## Proteins enriched or depleted in ultracentrifuged extracellular vesicles relative to whole human cerebrospinal fluid [1-262 of 524]

Extracellular vesicles were pelleted by ultracentrifugation from pooled human cerebrospinal fluid. Their proteome was compared with that of the cleared input fluid, loading equal protein amounts. Proteins higher in the pellet are candidate vesicle-associated proteins, while those lower tend to be soluble. The study used this comparison to test whether L1CAM behaves like a vesicle marker. Contrary to its common use for capturing neuron-derived vesicles, L1CAM was not enriched in the pellet, while canonical vesicle markers were.

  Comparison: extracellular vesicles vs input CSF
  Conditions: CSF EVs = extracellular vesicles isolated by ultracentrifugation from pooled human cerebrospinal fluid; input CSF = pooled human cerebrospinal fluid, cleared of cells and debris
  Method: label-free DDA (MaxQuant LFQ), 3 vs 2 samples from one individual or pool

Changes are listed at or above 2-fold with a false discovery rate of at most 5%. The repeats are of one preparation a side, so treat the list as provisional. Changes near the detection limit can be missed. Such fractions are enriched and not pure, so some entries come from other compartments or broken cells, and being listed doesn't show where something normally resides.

Of 886 proteins tested, 217 were higher and 307 lower in “CSF EVs” than in “input CSF”.

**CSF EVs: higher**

| gene name | accession | name | factor | consistent replicates | q |
| --- | --- | --- | --- | --- | --- |
| SDCBP | O00560 | Syntenin-1 | 470-fold | 3/3 | 4e-07 |
| EDIL3 | O43854 | EGF-like repeat and discoidin I-like domain-containing protein 3 | 400-fold | 3/3 | 9e-07 |
| STAB1 | Q9NY15 | Stabilin-1 | 380-fold | 3/3 | 2e-06 |
| CPZ | Q66K79 | Carboxypeptidase Z | 380-fold | 3/3 | 2e-05 |
| ANXA2/ANXA2P2 | P07355 | Annexin A2 | 170-fold | 3/3 | 3e-06 |
| SRPX | P78539 | Sushi repeat-containing protein SRPX | 140-fold | 3/3 | 3e-06 |
| FTH1 | P02794 | Ferritin heavy chain | 120-fold | 3/3 | 9e-07 |
| GALC | P54803 | Galactocerebrosidase | 110-fold | 3/3 | 6e-06 |
| ANXA5 | P08758 | Annexin A5 | 100-fold | 3/3 | 7e-07 |
| PIGR | P01833 | Polymeric immunoglobulin receptor | 93-fold | 3/3 | 4e-07 |
| PTN | P21246 | Pleiotrophin | 77-fold | 3/3 | 2e-06 |
| COL6A2 | P12110 | Collagen alpha-2(VI) chain | 58-fold | 3/3 | 3e-07 |
| CEMIP | Q8WUJ3 | Cell migration-inducing and hyaluronan-binding protein | 57-fold | 3/3 | 2e-05 |
| LGALS3BP | Q08380 | Galectin-3-binding protein | 51-fold | 3/3 | 2e-05 |
| FOLR1 | P15328 | Folate receptor alpha | 46-fold | 3/3 | 0.0001 |
| SCUBE1 | Q8IWY4 | Signal peptide, CUB and EGF-like domain-containing protein 1 | 40-fold | 3/3 | 2e-05 |
| GBA1 | P04062 | Lysosomal acid glucosylceramidase | 38-fold | 3/3 | 1e-06 |
| CD5L | O43866 | CD5 antigen-like | 37-fold | 3/3 | 2e-06 |
| B4GALNT1 | Q00973 | Beta-1,4 N-acetylgalactosaminyltransferase 1 | 36-fold | 3/3 | 2e-05 |
| ATP1A2 | P50993 | Sodium/potassium-transporting ATPase subunit alpha-2 | 35-fold | 3/3 | 1e-06 |
| TUBB4B/TUBB4A | P68371 | Tubulin beta-4B chain | 35-fold | 3/3 | 4e-06 |
| MFGE8 | Q08431 | Lactadherin | 34-fold | 3/3 | 4e-07 |
| TUBA1B/TUBA4A | P68363 | Tubulin alpha-1B chain | 32-fold | 3/3 | 0.0008 |
| IGHM | P01871 | Immunoglobulin heavy constant mu | 32-fold | 3/3 | 3e-07 |
| MFAP4 | P55083 | Microfibril-associated glycoprotein 4 | 29-fold | 3/3 | 4e-07 |
| OLFML3 | Q9NRN5 | Olfactomedin-like protein 3 | 25-fold | 3/3 | 9e-07 |
| FCGBP | Q9Y6R7 | IgGFc-binding protein | 24-fold | 3/3 | 3e-07 |
| LTBP1 | Q14766 | Latent-transforming growth factor beta-binding protein 1 | 23-fold | 3/3 | 4e-07 |
| GAPDH | P04406 | Glyceraldehyde-3-phosphate dehydrogenase | 22-fold | 3/3 | 2e-05 |
| A4GALT | Q9NPC4 | Lactosylceramide 4-alpha-galactosyltransferase | 21-fold | 3/3 | 4e-06 |
| C4BPA | P04003 | C4b-binding protein alpha chain | 20-fold | 3/3 | 4e-07 |
| C1QA | P02745 | Complement C1q subcomponent subunit A | 19-fold | 3/3 | 2e-06 |
| LAMA4 | Q16363 | Laminin subunit alpha-4 | 18-fold | 3/3 | 5e-06 |
| COL6A3 | P12111 | Collagen alpha-3(VI) chain | 18-fold | 3/3 | 4e-05 |
| HMCN1 | Q96RW7 | Hemicentin-1 | 17-fold | 3/3 | 0.0008 |
| OLFML1 | Q6UWY5 | Olfactomedin-like protein 1 | 16-fold | 3/3 | 0.0001 |
| HTRA1 | Q92743 | Serine protease HTRA1 | 14-fold | 3/3 | 5e-06 |
| FBLN2 | P98095 | Fibulin-2 | 14-fold | 3/3 | 9e-05 |
| LAMA5 | O15230 | Laminin subunit alpha-5 | 14-fold | 3/3 | 3e-05 |
| GANAB | Q14697 | Neutral alpha-glucosidase AB | 14-fold | 3/3 | 2e-06 |
| ANGPTL2 | Q9UKU9 | Angiopoietin-related protein 2 | 13-fold | 3/3 | 2e-05 |
| HLA-DRA | P01903 | HLA class II histocompatibility antigen, DR alpha chain | 13-fold | 3/3 | 2e-06 |
| CHST15 | Q7LFX5 | Carbohydrate sulfotransferase 15 | 13-fold | 3/3 | 0.0002 |
| VWF | P04275 | von Willebrand factor | 13-fold | 3/3 | 2e-05 |
| LAMC3 | Q9Y6N6 | Laminin subunit gamma-3 | 12-fold | 3/3 | 2e-05 |
| ATP1B1 | P05026 | Sodium/potassium-transporting ATPase subunit beta-1 | 12-fold | 3/3 | 1e-06 |
| HSP90AA1 | P07900 | Heat shock protein HSP 90-alpha | 12-fold | 3/3 | 2e-06 |
| LRP1 | Q07954 | Prolow-density lipoprotein receptor-related protein 1 | 12-fold | 3/3 | 4e-07 |
| A2M | P01023 | Alpha-2-macroglobulin | 12-fold | 3/3 | 5e-07 |
| APOB | P04114 | Apolipoprotein B-100 | 12-fold | 3/3 | 3e-05 |
| MGAT5 | Q09328 | Alpha-1,6-mannosylglycoprotein 6-beta-N-acetylglucosaminyltransferase A | 12-fold | 3/3 | 0.0001 |
| PRG4 | Q92954 | Proteoglycan 4 | 12-fold | 3/3 | 1e-06 |
| EFEMP2 | O95967 | EGF-containing fibulin-like extracellular matrix protein 2 | 11-fold | 3/3 | 1e-06 |
| SERPINE2 | P07093 | Glia-derived nexin | 11-fold | 3/3 | 9e-07 |
| FCN3 | O75636 | Ficolin-3 | 11-fold | 3/3 | 3e-05 |
| ATP6AP2 | O75787 | Renin receptor | 11-fold | 3/3 | 8e-07 |
| MGAT1 | P26572 | Alpha-1,3-mannosyl-glycoprotein 2-beta-N-acetylglucosaminyltransferase | 10-fold | 3/3 | 1e-06 |
| JCHAIN | P01591 | Immunoglobulin J chain | 10-fold | 3/3 | 2e-06 |
| FGB | P02675 | Fibrinogen beta chain | 9.2-fold | 3/3 | 9e-07 |
| CRP | P02741 | C-reactive protein | 9.1-fold | 3/3 | 7e-06 |
| BLMH | Q13867 | Bleomycin hydrolase | 8.9-fold | 3/3 | 0.0005 |
| C1R | P00736 | Complement C1r subcomponent | 8.9-fold | 3/3 | 4e-05 |
| RBP3 | P10745 | Retinol-binding protein 3 | 8.9-fold | 3/3 | 6e-05 |
| FGG | P02679 | Fibrinogen gamma chain | 8.8-fold | 3/3 | 1e-06 |
| LRP1B | Q9NZR2 | Low-density lipoprotein receptor-related protein 1B | 8.7-fold | 3/3 | 2e-06 |
| PRELP | P51888 | Prolargin | 8.7-fold | 3/3 | 1e-06 |
| AEBP1 | Q8IUX7 | Adipocyte enhancer-binding protein 1 | 8.6-fold | 3/3 | 2e-05 |
| PLTP | P55058 | Phospholipid transfer protein | 8.5-fold | 3/3 | 9e-07 |
| CA11 | O75493 | Carbonic anhydrase-related protein 11 | 8.4-fold | 3/3 | 2e-06 |
| F5 | P12259 | Coagulation factor V | 8.2-fold | 3/3 | 0.0003 |
| SORL1 | Q92673 | Sortilin-related receptor | 8.2-fold | 3/3 | 3e-05 |
| C1QB | P02746 | Complement C1q subcomponent subunit B | 7.9-fold | 3/3 | 3e-06 |
| LBP | P18428 | Lipopolysaccharide-binding protein | 7.9-fold | 3/3 | 2e-06 |
| FN1 | P02751 | Fibronectin | 7.8-fold | 3/3 | 0.0001 |
| LFNG | Q8NES3 | Beta-1,3-N-acetylglucosaminyltransferase lunatic fringe | 7.5-fold | 3/3 | 1e-06 |
| C1S | P09871 | Complement C1s subcomponent | 7.4-fold | 3/3 | 0.001 |
| XXYLT1 | Q8NBI6 | Xyloside xylosyltransferase 1 | 7.2-fold | 3/3 | 5e-06 |
| C1QC | P02747 | Complement C1q subcomponent subunit C | 7.1-fold | 3/3 | 4e-06 |
| DPP6 | P42658 | A-type potassium channel modulatory protein DPP6 | 7-fold | 3/3 | 0.0002 |
| LAMC1 | P11047 | Laminin subunit gamma-1 | 6.9-fold | 3/3 | 1e-06 |
| ST8SIA3 | O43173 | Alpha-N-acetylneuraminate alpha-2,8-sialyltransferase ST8SIA3 | 6.8-fold | 3/3 | 4e-06 |
| PAPPA2 | Q9BXP8 | Pappalysin-2 | 6.8-fold | 3/3 | 1e-05 |
| SSC5D | A1L4H1 | Soluble scavenger receptor cysteine-rich domain-containing protein SSC5D | 6.7-fold | 3/3 | 4e-05 |
| VIM | P08670 | Vimentin | 6.7-fold | 3/3 | 9e-06 |
| ECM2 | O94769 | Extracellular matrix protein 2 | 6.5-fold | 3/3 | 2e-06 |
| TFRC | P02786 | Transferrin receptor protein 1 | 6.5-fold | 3/3 | 0.0003 |
| LTBP2 | Q14767 | Latent-transforming growth factor beta-binding protein 2 | 6.3-fold | 3/3 | 8e-05 |
| LAMA2 | P24043 | Laminin subunit alpha-2 | 6.3-fold | 3/3 | 1e-06 |
| C5 | P01031 | Complement C5 | 6.2-fold | 3/3 | 2e-06 |
| F13A1 | P00488 | Coagulation factor XIII A chain | 6.1-fold | 3/3 | 0.0002 |
| HSPA1B/HSPA1A | P0DMV9 | Heat shock 70 kDa protein 1B | 6.1-fold | 3/3 | 1e-05 |
| LAMB2 | P55268 | Laminin subunit beta-2 | 6-fold | 3/3 | 2e-05 |
| IGF2R | P11717 | Cation-independent mannose-6-phosphate receptor | 5.9-fold | 3/3 | 0.0001 |
| FBLN1 | P23142 | Fibulin-1 | 5.7-fold | 3/3 | 0.0001 |
| CLU | P10909 | Clusterin | 5.6-fold | 3/3 | 0.004 |
| AHNAK | Q09666 | Neuroblast differentiation-associated protein AHNAK | 5.5-fold | 3/3 | 5e-05 |
| NOTCH3 | Q9UM47 | Neurogenic locus notch homolog protein 3 | 5.4-fold | 3/3 | 4e-05 |
| PRDX6 | P30041 | Peroxiredoxin-6 | 5.4-fold | 3/3 | 3e-05 |
| MAN1C1 | Q9NR34 | Mannosyl-oligosaccharide 1,2-alpha-mannosidase IC | 5.3-fold | 3/3 | 5e-06 |
| B4GALT1 | P15291 | Beta-1,4-galactosyltransferase 1 | 5.3-fold | 3/3 | 3e-05 |

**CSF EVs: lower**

| symbol | accession | protein name | factor | consistent replicates | q |
| --- | --- | --- | --- | --- | --- |
| PTPRN2 | Q92932 | Receptor-type tyrosine-protein phosphatase N2 | 64-fold | 2/2 | 5e-06 |
| PENK | P01210 | Proenkephalin-A | 26-fold | 3/3 | 1e-05 |
| PRRT3 | Q5FWE3 | Proline-rich transmembrane protein 3 | 19-fold | 3/3 | 0.0003 |
| SCRG1 | O75711 | Scrapie-responsive protein 1 | 15-fold | 3/3 | 2e-06 |
| RNASE1 | P07998 | Ribonuclease pancreatic | 14-fold | 3/3 | 2e-06 |
| SPP1 | P10451 | Osteopontin | 13-fold | 3/3 | 4e-06 |
| CHGA | P10645 | Chromogranin-A | 12-fold | 3/3 | 3e-06 |
| SCG2 | P13521 | Secretogranin-2 | 12-fold | 3/3 | 9e-07 |
| CDH6 | P55285 | Cadherin-6 | 11-fold | 3/3 | 0.0002 |
| PVALB | P20472 | Parvalbumin alpha | 11-fold | 3/3 | 3e-05 |
| GOLIM4 | O00461 | Golgi integral membrane protein 4 | 11-fold | 2/2 | 0.02 |
| CHGB | P05060 | Secretogranin-1 | 11-fold | 3/3 | 1e-05 |
| EFNA5 | P52803 | Ephrin-A5 | 11-fold | 3/3 | 2e-05 |
| SCG5 | P05408 | Neuroendocrine protein 7B2 | 10-fold | 3/3 | 2e-06 |
| IGFBP4 | P22692 | Insulin-like growth factor-binding protein 4 | 10-fold | 3/3 | 1e-06 |
| CA1 | P00915 | Carbonic anhydrase 1 | 10-fold | 3/3 | 0.0003 |
| VSTM2B | A6NLU5 | V-set and transmembrane domain-containing protein 2B | 10-fold | 3/3 | 1e-05 |
| NPC2 | P61916 | NPC intracellular cholesterol transporter 2 | 10-fold | 3/3 | 2e-06 |
| SPOCK1 | Q08629 | Testican-1 | 10-fold | 3/3 | 1e-05 |
| DBI | P07108 | Acyl-CoA-binding protein | 9.7-fold | 2/2 | 3e-05 |
| PIK3IP1 | Q96FE7 | Phosphoinositide-3-kinase-interacting protein 1 | 9.5-fold | 3/3 | 3e-06 |
| VGF | O15240 | Neurosecretory protein VGF | 9.2-fold | 3/3 | 1e-06 |
| LYZ | P61626 | Lysozyme C | 9.1-fold | 3/3 | 5e-05 |
| IGFBP6 | P24592 | Insulin-like growth factor-binding protein 6 | 9-fold | 3/3 | 2e-06 |
| KLK6 | Q92876 | Kallikrein-6 | 8.9-fold | 3/3 | 8e-07 |
| CALB1 | P05937 | Calbindin | 8.3-fold | 3/3 | 6e-05 |
| THY1 | P04216 | Thy-1 membrane glycoprotein | 8-fold | 3/3 | 3e-06 |
| CDH15 | P55291 | Cadherin-15 | 7.9-fold | 3/3 | 0.0007 |
| CDH13 | P55290 | Cadherin-13 | 7.9-fold | 3/3 | 6e-06 |
| SELL | P14151 | L-selectin | 7.8-fold | 2/2 | 3e-05 |
| CTSL | P07711 | Procathepsin L | 7.5-fold | 3/3 | 2e-05 |
| MANEAL | Q5VSG8 | Glycoprotein endo-alpha-1,2-mannosidase-like protein | 7.4-fold | 3/3 | 7e-05 |
| APLP2 | Q06481 | Amyloid beta precursor like protein 2 | 7.3-fold | 3/3 | 2e-06 |
| SLC39A10 | Q9ULF5 | Zinc transporter ZIP10 | 7.1-fold | 3/3 | 0.0002 |
| RNASET2 | O00584 | Ribonuclease T2 | 7-fold | 3/3 | 2e-06 |
| GOLM1 | Q8NBJ4 | Golgi membrane protein 1 | 7-fold | 3/3 | 2e-05 |
| TNFRSF21 | O75509 | Tumor necrosis factor receptor superfamily member 21 | 6.9-fold | 3/3 | 3e-05 |
| COLEC12 | Q5KU26 | Collectin-12 | 6.8-fold | 3/3 | 2e-05 |
| PTPRN | Q16849 | Receptor-type tyrosine-protein phosphatase-like N | 6.8-fold | 3/3 | 3e-05 |
| PI16 | Q6UXB8 | Peptidase inhibitor 16 | 6.7-fold | 3/3 | 2e-06 |
| DSC2 | Q02487 | Desmocollin-2 | 6.6-fold | 3/3 | 0.0001 |
| SPRING1 | Q9H741 | SREBP regulating gene protein | 6.4-fold | 2/2 | 0.0002 |
| SIRPA/SIRPB1 | P78324 | Tyrosine-protein phosphatase non-receptor type substrate 1 | 6.4-fold | 3/3 | 2e-05 |
| FGFR2 | P21802 | Fibroblast growth factor receptor 2 | 6.4-fold | 3/3 | 3e-05 |
| F13B | P05160 | Coagulation factor XIII B chain | 6.3-fold | 3/3 | 0.0008 |
| SOD1 | P00441 | Superoxide dismutase [Cu-Zn] | 6.3-fold | 3/3 | 1e-06 |
| CADM4 | Q8NFZ8 | Cell adhesion molecule 4 | 6.2-fold | 3/3 | 3e-06 |
| B2M | P61769 | Beta-2-microglobulin | 6.1-fold | 3/3 | 9e-05 |
| IGFBP2 | P18065 | Insulin-like growth factor-binding protein 2 | 6.1-fold | 3/3 | 4e-06 |
| PEBP1 | P30086 | Phosphatidylethanolamine-binding protein 1 | 6-fold | 3/3 | 2e-06 |
| SPOCK2 | Q92563 | Testican-2 | 6-fold | 3/3 | 3e-06 |
| LYVE1 | Q9Y5Y7 | Lymphatic vessel endothelial hyaluronic acid receptor 1 | 6-fold | 3/3 | 4e-05 |
| AZGP1 | P25311 | Zinc-alpha-2-glycoprotein | 5.9-fold | 3/3 | 2e-06 |
| TGOLN2 | O43493 | Trans-Golgi network integral membrane protein 2 | 5.8-fold | 2/2 | 0.0004 |
| CGREF1 | Q99674 | Cell growth regulator with EF hand domain protein 1 | 5.8-fold | 3/3 | 6e-06 |
| CD44 | P16070 | CD44 antigen | 5.7-fold | 3/3 | 1e-05 |
| CTBS | Q01459 | Di-N-acetylchitobiase | 5.7-fold | 3/3 | 1e-05 |
| LRG1 | P02750 | Leucine-rich alpha-2-glycoprotein | 5.7-fold | 3/3 | 3e-06 |
| SUSD5 | O60279 | Sushi domain-containing protein 5 | 5.6-fold | 3/3 | 0.0003 |
| CD99L2 | Q8TCZ2 | CD99 antigen-like protein 2 | 5.6-fold | 3/3 | 2e-05 |
| ADGRL1 | O94910 | Adhesion G protein-coupled receptor L1 | 5.6-fold | 3/3 | 2e-05 |
| CDH4 | P55283 | Cadherin-4 | 5.5-fold | 3/3 | 0.0003 |
| PCDH1 | Q08174 | Protocadherin-1 | 5.5-fold | 3/3 | 5e-06 |
| ENDOD1 | O94919 | Endonuclease domain-containing 1 protein | 5.5-fold | 3/3 | 2e-05 |
| CADM1 | Q9BY67 | Cell adhesion molecule 1 | 5.4-fold | 3/3 | 2e-06 |
| CDH2 | P19022 | Cadherin-2 | 5.3-fold | 3/3 | 6e-06 |
| SPARCL1 | Q14515 | SPARC-like protein 1 | 5.3-fold | 3/3 | 1e-05 |
| MOG | Q16653 | Myelin-oligodendrocyte glycoprotein | 5.2-fold | 3/3 | 0.0006 |
| NUCB1 | Q02818 | Nucleobindin-1 | 5.2-fold | 3/3 | 3e-06 |
| SDF4 | Q9BRK5 | 45 kDa calcium-binding protein | 5.1-fold | 3/3 | 0.0002 |
| RNASE6 | Q93091 | Ribonuclease K6 | 5.1-fold | 3/3 | 3e-05 |
| CHI3L2 | Q15782 | Chitinase-3-like protein 2 | 5.1-fold | 3/3 | 0.0001 |
| FGFR3 | P22607 | Fibroblast growth factor receptor 3 | 5.1-fold | 3/3 | 0.0001 |
| ADGRL3 | Q9HAR2 | Adhesion G protein-coupled receptor L3 | 5.1-fold | 3/3 | 3e-05 |
| FGFR1 | P11362 | Fibroblast growth factor receptor 1 | 5-fold | 3/3 | 4e-06 |
| CANX | P27824 | Calnexin | 5-fold | 2/2 | 0.001 |
| CTSZ | Q9UBR2 | Cathepsin Z | 4.9-fold | 3/3 | 9e-06 |
| NTM | Q9P121 | Neurotrimin | 4.9-fold | 3/3 | 5e-06 |
| ORM2 | P19652 | Alpha-1-acid glycoprotein 2 | 4.9-fold | 3/3 | 4e-06 |
| SERPINA6 | P08185 | Corticosteroid-binding globulin | 4.9-fold | 3/3 | 6e-06 |
| TYRO3 | Q06418 | Tyrosine-protein kinase receptor TYRO3 | 4.9-fold | 2/2 | 0.0002 |
| DKK3 | Q9UBP4 | Dickkopf-related protein 3 | 4.9-fold | 3/3 | 0.002 |
| TIMP1 | P01033 | Metalloproteinase inhibitor 1 | 4.9-fold | 3/3 | 5e-06 |
| CNTFR | P26992 | Ciliary neurotrophic factor receptor subunit alpha | 4.8-fold | 3/3 | 3e-05 |
| SERPINA7 | P05543 | Thyroxine-binding globulin | 4.8-fold | 3/3 | 7e-06 |
| CALR | P27797 | Calreticulin | 4.8-fold | 3/3 | 6e-06 |
| FAM3C | Q92520 | Protein FAM3C | 4.7-fold | 3/3 | 0.0001 |
| SERPINA3 | P01011 | Alpha-1-antichymotrypsin | 4.7-fold | 3/3 | 0.002 |
| PEBP4 | Q96S96 | Phosphatidylethanolamine-binding protein 4 | 4.7-fold | 3/3 | 3e-06 |
| RTN4RL2 | Q86UN3 | Reticulon-4 receptor-like 2 | 4.7-fold | 3/3 | 8e-05 |
| NEGR1 | Q7Z3B1 | Neuronal growth regulator 1 | 4.7-fold | 3/3 | 8e-06 |
| SPOCK3 | Q9BQ16 | Testican-3 | 4.6-fold | 2/2 | 0.0005 |
| CLEC3B | P05452 | Tetranectin | 4.6-fold | 3/3 | 2e-06 |
| CHI3L1 | P36222 | Chitinase-3-like protein 1 | 4.6-fold | 3/3 | 3e-06 |
| LSAMP | Q13449 | Limbic system-associated membrane protein | 4.6-fold | 3/3 | 3e-06 |
| DDR1 | Q08345 | Epithelial discoidin domain-containing receptor 1 | 4.5-fold | 3/3 | 0.0006 |
| PCDH9 | Q9HC56 | Protocadherin-9 | 4.5-fold | 3/3 | 0.0001 |
| SCG3 | Q8WXD2 | Secretogranin-3 | 4.5-fold | 3/3 | 2e-06 |
| ST6GAL2 | Q96JF0 | Beta-galactoside alpha-2,6-sialyltransferase 2 | 4.3-fold | 3/3 | 0.01 |

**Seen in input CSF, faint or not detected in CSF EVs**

| gene | protein id | description | replicates detected |
| --- | --- | --- | --- |
| S1PR1 | P21453 | Sphingosine 1-phosphate receptor 1 | 2/2 |
| PIANP | Q8IYJ0 | PILR alpha-associated neural protein | 2/2 |
| CARTPT | Q16568 | Cocaine- and amphetamine-regulated transcript protein | 2/2 |
| PDGFB | P01127 | Platelet-derived growth factor subunit B | 2/2 |
| INAFM2 | P0DMQ5 | Putative transmembrane protein INAFM2 | 2/2 |
| PRAP1 | Q96NZ9 | Proline-rich acidic protein 1 | 2/2 |
| ADAMTS4 | O75173 | A disintegrin and metalloproteinase with thrombospondin motifs 4 | 2/2 |
| PCDH17 | O14917 | Protocadherin-17 | 2/2 |
| SHISA6 | Q6ZSJ9 | Protein shisa-6 | 2/2 |
| PNOC | Q13519 | Prepronociceptin | 2/2 |
| SCN3B | Q9NY72 | Sodium channel regulatory subunit beta-3 | 2/2 |
| KIAA1549L | Q6ZVL6 | UPF0606 protein KIAA1549L | 2/2 |
| CCK | P06307 | Cholecystokinin | 2/2 |
| ADAM9 | Q13443 | Disintegrin and metalloproteinase domain-containing protein 9 | 2/2 |
| MB | P02144 | Myoglobin | 2/2 |
| CD99 | P14209 | CD99 antigen | 2/2 |
| CDH11 | P55287 | Cadherin-11 | 2/2 |
| CALY | Q9NYX4 | Neuron-specific vesicular protein calcyon | 2/2 |
| CTSS | P25774 | Cathepsin S | 2/2 |
| PCSK1 | P29120 | Neuroendocrine convertase 1 | 2/2 |
| PCDH7 | O60245 | Protocadherin-7 | 2/2 |
| AJAP1 | Q9UKB5 | Adherens junction-associated protein 1 | 2/2 |
| MANSC1 | Q9H8J5 | MANSC domain-containing protein 1 | 2/2 |
| CYTL1 | Q9NRR1 | Cytokine-like protein 1 | 2/2 |
| UNC5C | O95185 | Netrin receptor UNC5C | 2/2 |
| AGA | P20933 | N(4)-(beta-N-acetylglucosaminyl)-L-asparaginase | 2/2 |
| CDH7 | Q9ULB5 | Cadherin-7 | 2/2 |
| MLEC | Q14165 | Malectin | 2/2 |
| HEPACAM | Q14CZ8 | Hepatic and glial cell adhesion molecule | 2/2 |
| CCL14 | Q16627 | C-C motif chemokine 14 | 2/2 |
| PDYN | P01213 | Proenkephalin-B | 2/2 |
| LRP11 | Q86VZ4 | Low-density lipoprotein receptor-related protein 11 | 2/2 |
| MXRA8 | Q9BRK3 | Matrix remodeling-associated protein 8 | 2/2 |
| GMFB | P60983 | Glia maturation factor beta | 2/2 |
| NSG1 | P42857 | Neuronal vesicle trafficking-associated protein 1 | 2/2 |
| KIAA0319 | Q5VV43 | Dyslexia-associated protein KIAA0319 | 2/2 |
| SELENOM | Q8WWX9 | Selenoprotein M | 2/2 |
| DNASE2 | O00115 | Deoxyribonuclease-2-alpha | 2/2 |
| TICAM2/TMED7 | Q86XR7 | TIR domain-containing adapter molecule 2 | 2/2 |
| CRELD1 | Q96HD1 | Protein disulfide isomerase CRELD1 | 2/2 |
| LAIR1 | Q6GTX8 | Leukocyte-associated immunoglobulin-like receptor 1 | 2/2 |
| MIA3 | Q5JRA6 | Transport and Golgi organization protein 1 homolog | 2/2 |
| CST6 | Q15828 | Cystatin-M | 2/2 |
| ENPP4 | Q9Y6X5 | Bis(5'-adenosyl)-triphosphatase ENPP4 | 2/2 |
| NGFR | P08138 | Tumor necrosis factor receptor superfamily member 16 | 2/2 |
| ACYP2 | P14621 | Acylphosphatase-2 | 2/2 |
| CDH10 | Q9Y6N8 | Cadherin-10 | 2/2 |
| RCN1 | Q15293 | Reticulocalbin-1 | 2/2 |
| RNASE2 | P10153 | Non-secretory ribonuclease | 2/2 |
| MMP17 | Q9ULZ9 | Matrix metalloproteinase-17 | 2/2 |
| ANGPTL7 | O43827 | Angiopoietin-related protein 7 | 2/2 |
| MPZ | P25189 | Myelin protein P0 | 2/2 |
| CBLN2 | Q8IUK8 | Cerebellin-2 | 2/2 |
| EFNA1 | P20827 | Ephrin-A1 | 2/2 |
| TAFA1 | Q7Z5A9 | Chemokine-like protein TAFA-1 | 2/2 |
| CTSO | P43234 | Cathepsin O | 2/2 |
| TMEM59L | Q9UK28 | Transmembrane protein 59-like | 2/2 |
| DLK2 | Q6UY11 | Protein delta homolog 2 | 2/2 |
| SH3BGRL | O75368 | Adapter SH3BGRL | 2/2 |
| CD248 | Q9HCU0 | Endosialin | 2/2 |
| NLGN4Y/NLGN4X | Q8NFZ3 | Neuroligin-4, Y-linked | 2/2 |
| DTD1 | Q8TEA8 | D-aminoacyl-tRNA deacylase 1 | 2/2 |
| SMPDL3A | Q92484 | Cyclic GMP-AMP phosphodiesterase SMPDL3A | 2/2 |

Classic vesicle-associated proteins rank high in the pellet, including syntenin-1, annexins A2 and A5, lactadherin, galectin-3-binding protein and tubulins. Soluble neuropeptide precursors and granins, such as proenkephalin, chromogranin A, secretogranins and VGF, are lower in the pellet. Because equal protein was loaded from both sides, the values express relative enrichment within each sample, not absolute recovery. All replicates are technical repeats of a single pooled sample on each side.